Title: Atm Serine-protein kinase ATM in Mus musculus [Q62388]

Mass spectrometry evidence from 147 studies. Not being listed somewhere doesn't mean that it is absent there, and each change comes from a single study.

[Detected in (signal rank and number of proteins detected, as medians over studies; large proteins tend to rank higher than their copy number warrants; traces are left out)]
dentate gyrus: rank 490 of 4700 (1 study)
marginal zone B cells: rank 540 of 4900 (1 study)
splenic marginal zone B cells: rank 540 of 4900 (1 study)
B16-F10 cells: rank 790 of 7400 (1 study)
spermatocytes: rank 890 of 7000 (1 study)
lymph node T cells: rank 900 of 7000 (1 study)
embryo head: rank 930 of 7400 (1 study)
naive CD4+ T cells: rank 700 of 4200 (2 studies, 600 to 810)
ML-1 cells: rank 1100 of 7000 (1 study)
Th17 cells: rank 1100 of 6000 (1 study)
MH22a cells: rank 1100 of 6300 (1 study)
activated CD4+ T cells: rank 1000 of 4600 (2 studies, 890 to 1200)
B cells: rank 1300 of 6800 (2 studies, 300 to 2300)
activated B cells: rank 1600 of 7800 (2 studies, 1300 to 1900)
neocortex: rank 1500 of 5100 (1 study)
bone marrow inflammatory monocytes: rank 1700 of 6700 (1 study)
colon: rank 1900 of 8200 (2 studies, 1600 to 2200)
muscle stem cells: rank 1800 of 6900 (1 study)
pluripotent stem cells: rank 1900 of 7000 (1 study)
naive CD8+ T cells: rank 1600 of 4700 (2 studies, 1500 to 1600)
immortalized macrophages: rank 1600 of 4900 (1 study)
spleen B cells: rank 1800 of 5900 (2 studies, 1400 to 2300)
Th2 cells: rank 2100 of 7200 (2 studies, 1400 to 2900)
astrocytes: rank 2000 of 6100 (1 study)
anterior presomitic mesoderm: rank 2500 of 7500 (1 study)
posterior presomitic mesoderm: rank 2500 of 7400 (1 study)
CD8+ T cells: rank 2400 of 6700 (11 studies, middle half 2100 to 4300)
spermatogonia: rank 2600 of 7300 (1 study)
somites: rank 2600 of 7500 (1 study)
cortical GFP-negative cells: rank 1900 of 3900 (2 studies, 1700 to 2100)
N9 microglia: rank 2400 of 6300 (1 study)
tenocytes: rank 2400 of 6200 (1 study)
embryo: rank 2400 of 5700 (1 study)
activated splenocytes: rank 2300 of 5000 (1 study)
MIN6 cells: rank 2400 of 5600 (2 studies, 1700 to 3200)
CD4+ T cells: rank 2800 of 7100 (6 studies, 1500 to 3800)
NSC-34 cells: rank 2600 of 6300 (1 study)
Hepa 1-6 cells: rank 3100 of 7800 (1 study)
embryonic fibroblasts: rank 3000 of 6900 (7 studies, 730 to 4700)
head: rank 2800 of 5800 (1 study)
cardiac outflow tract: rank 2900 of 6200 (1 study)
E0771 cells: rank 2900 of 6000 (1 study)
blood myeloid cells: rank 2900 of 6000 (1 study)
spinal cord stem cell cultures: rank 2700 of 4900 (1 study)
pancreatic islets: rank 3500 of 8500 (2 studies, 3300 to 3700)
retinal progenitor cells: rank 2700 of 4700 (1 study)
embryonic stem cells: rank 3000 of 6000 (12 studies, middle half 2400 to 3500)
pancreatic cancer cells: rank 3300 of 7100 (1 study)
testis: rank 3300 of 7200 (3 studies, 2000 to 3400)
bone marrow-derived dendritic cells: rank 2200 of 3200 (1 study)
Paneth cells (Mus musculus with Salmonella enterica): rank 2700 of 4600 (1 study)
lung adenocarcinoma cells: rank 3000 of 5500 (1 study)
embryonic cerebral cortex: rank 3200 of 6200 (2 studies, 2100 to 4400)
jejunum: rank 3600 of 7600 (2 studies, 2300 to 4900)
Paneth cells: rank 2800 of 4600 (1 study)
γδT17 cells: rank 3300 of 6100 (1 study)
induced regulatory T cells: rank 2600 of 3800 (1 study)
primary myoblasts: rank 3300 of 6000 (1 study)
T cells: rank 3500 of 6800 (2 studies, 2400 to 4700)
forearm bone: rank 3500 of 6400 (1 study)
bone marrow-derived macrophages: rank 3400 of 6300 (4 studies, 2600 to 3600)
spleen: rank 4000 of 8100 (7 studies, 2200 to 4600)
hepatocytes: rank 3900 of 7700 (2 studies, 3100 to 4700)
preMegE bone marrow progenitors: rank 2900 of 4200 (1 study)
preCFU-E bone marrow progenitors: rank 3000 of 4400 (1 study)
C2C12 cells: rank 3800 of 7200 (1 study)
blood progenitor cells: rank 4100 of 8300 (1 study)
cortical neurons (Mus musculus with West Nile virus): rank 3200 of 4800 (1 study)
round spermatids: rank 3900 of 7000 (1 study)
thymus: rank 4200 of 8000 (1 study)
cytotoxic T cells: rank 3900 of 6700 (4 studies, 3600 to 4000)
Ba/F3 cells: rank 3500 of 5300 (2 studies, 3400 to 3600)
immortalized bone marrow-derived macrophages: rank 3400 of 5100 (1 study)
femur: rank 3800 of 6200 (1 study)
gastruloids: rank 3400 of 5000 (1 study)
cortical astrocytes: rank 3900 of 6500 (1 study)
fibroblasts: rank 3900 of 6400 (2 studies, 2700 to 5100)
glomeruli: rank 4900 of 9700 (1 study)
LM3 cells: rank 3800 of 5800 (1 study)
spinal cord macrophages: rank 4800 of 8400 (1 study)
retina: rank 4600 of 7300 (1 study)
IMG microglial cells: rank 4900 of 7700 (2 studies, 4800 to 5000)
intestinal epithelial cells: rank 4800 of 7300 (1 study)
podocytes: rank 5000 of 7400 (1 study)
kidney: rank 5500 of 9000 (2 studies, 3900 to 7200)
primary neurons: rank 5700 of 9200 (1 study)
hepatoma cells: rank 5600 of 8600 (1 study)
lung: rank 6200 of 9700 (1 study)
subcutaneous adipose tissue: rank 6100 of 8700 (1 study)
brain: rank 6800 of 9900 (1 study)

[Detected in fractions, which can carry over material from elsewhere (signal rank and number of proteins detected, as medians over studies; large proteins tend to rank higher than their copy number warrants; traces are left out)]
embryonic fibroblasts, chromatin gradient fraction 2: rank 100 of 1900 (1 study)
neocortex, 80S ribosomes: rank 550 of 2200 (1 study)
pluripotent stem cells, chromatin: rank 990 of 5600 (1 study)
striatum, synaptic membranes: rank 820 of 3000 (1 study)
embryonic stem cells, nucleus: rank 890 of 3100 (1 study)
embryonic stem cells, nuclear extract: rank 1000 of 3800 (1 study)

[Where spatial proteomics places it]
nucleus, including nuclear pore complex: cortical neurons
nuclear pore complex/nuclear: primary neurons
nuclear chromatin: E14TG2a cells
chromatin: E14TG2a cells

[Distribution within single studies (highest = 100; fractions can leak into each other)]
fractions of neural stem cells: nucleus 100, whole 41, cytosol 31

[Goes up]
bone marrow-derived macrophages from mice | LPS (24 h) vs untreated, wild type | 2-fold (n=3)
mouse embryonic stem cell-derived gastruloids | 72 h vs 0 h | 1.6-fold (n=3)
sorted male germ cells from mouse testis | round spermatids vs late diplotene spermatocytes | 6-fold (n=3)

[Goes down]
primary B cells from mouse lymph nodes | activated vs naive | 2.1-fold (n=3)
mouse C3H10T1/2 cells | Acly shRNA knockdown vs control | 1.7-fold (n=3)
EpCAM+ colonic epithelial cells sorted from distal colon of C57BL/6 mice | wild-type C. rodentium-attached cells (6 dpi) vs uninfected | 1.3-fold (n=3)
livers of 5-week-old HyD-LIR flox/flox mice | hepatocyte-specific HyD-LIR-Venus expression (Alb-Cre) vs HyD-LIR flox/flox control without Cre | 2.5-fold
cultured primary mouse mast cells | IL-4 vs untreated | 1.8-fold (n=4)
cultured primary mouse mast cells | IgE and IL-4 vs untreated | 2.1-fold (n=4)
cultured primary mouse mast cells | IL-4 and IL-33 vs untreated | 2.3-fold (n=4)
cultured primary mouse mast cells | IgE, IL-4 and IL-33 vs untreated | 2.6-fold (n=4)
neocortex lysate of CD-1 mice | P0 vs E17 | 2.6-fold (n=3)
pancreatic islets of female mice | beta-cell Vps41 knockout vs floxed control | 2-fold (n=3)
mouse RAW264.7 macrophage cell line | IFN-γ and LPS (24 h) vs untreated | 6.2-fold (n=3, technical repeats)
back skin of adult mice | imiquimod with vehicle gel vs vehicle gel only | 1.9-fold (n=6)
sorted male germ cells from mouse testis | early pachytene vs zygotene spermatocytes | 1.9-fold (n=3)
sorted male germ cells from mouse testis | early diplotene vs late pachytene spermatocytes | 1.9-fold (n=3)

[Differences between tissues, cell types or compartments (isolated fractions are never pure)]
Mus musculus | GFP-positive interneurons vs GFP-negative cells, both sham | 1.8-fold higher (n=6)
mouse neural stem cells | nucleus vs whole cell input | 2.5-fold higher (n=4)
mouse neural stem cells | nucleus vs cytosol | 3.1-fold higher (n=4)

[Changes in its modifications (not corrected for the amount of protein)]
S1895 phosphorylation (Q62388): mouse Ba/F3 pro-B cells expressing JAK2 | JAK2 V617F vs wild-type JAK2, both untreated | 1.8-fold higher (n=4)
S1895 phosphorylation (Q62388): mouse embryonic stem cells grown in SILAC medium | etoposide (0.5 µM, 4 h) vs untreated | 5.3-fold higher (n=2)
S1897 phosphorylation (Q62388): mouse Ba/F3 pro-B cells expressing JAK2 | JAK2 V617F vs wild-type JAK2, both untreated | 1.7-fold higher (n=4)
S1987 phosphorylation (Q62388): mouse Ba/F3 pro-B cells expressing JAK2 | JAK2 V617F vs wild-type JAK2, both untreated | 6.9-fold higher (n=4)
S1987 phosphorylation (Q62388): mouse Ba/F3 pro-B cells expressing JAK2 | EPO vs untreated, wild-type JAK2 | 4.2-fold higher (n=4)
S1987 phosphorylation (Q62388): mouse Ba/F3 pro-B cells expressing JAK2 V617F | MEK inhibitor vs DMSO | quantified only in MEK inhibitor (n=4)
S1987 phosphorylation (Q62388): mouse Ba/F3 cells expressing FLT3-ITD with the insertion in the juxtamembrane domain | quizartinib (24 h) vs untreated | 1.8-fold higher (n=4)
S1987 phosphorylation (Q62388): mouse embryonic stem cells grown in SILAC medium | cisplatin (5 µM, 4 h) vs untreated | 1.8-fold higher (n=6)
S1987 phosphorylation (Q62388): mouse embryonic stem cells grown in SILAC medium | etoposide (0.5 µM, 4 h) vs untreated | 5.8-fold higher (n=2)
S1987 phosphorylation (UID12407): mouse IB10 embryonic stem cells | 0.1 Gy X-rays vs unirradiated, 0.5 h after irradiation | 1.6-fold higher (n=6)
S1987 phosphorylation (UID12407): mouse IB10 embryonic stem cells | 1 Gy X-rays vs unirradiated, 0.5 h after irradiation | 4-fold higher (n=6)
S1987 phosphorylation (UID12407): mouse IB10 embryonic stem cells | 1 Gy X-rays vs unirradiated, 4 h after irradiation | 3-fold higher (n=6)
S1987 phosphorylation (UID12407): Lig4 knockout mouse IB10 embryonic stem cells | 1 Gy X-rays vs unirradiated, 0.5 h after irradiation, in Lig4 knockout cells | 3.1-fold higher (n=4); this study has 2 more such comparisons
S1987 phosphorylation (Q62388): mouse NMuMG mammary epithelial cells stably expressing the indicated construct | Fgfr2 lacking exon 18 vs full-length Fgfr2 | quantified only in Fgfr2-FL (n=4)